Transmembrane protein 18 (Tmem18), Mus musculus [Q3TUD9]

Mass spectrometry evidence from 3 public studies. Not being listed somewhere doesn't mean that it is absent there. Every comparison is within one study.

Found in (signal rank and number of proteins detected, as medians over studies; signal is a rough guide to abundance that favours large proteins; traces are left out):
- primary neurons  rank 4400 of 9200 (1 study)
- testis  rank 5300 of 8400 (1 study)
- hepatoma cells  rank 6000 of 8600 (1 study)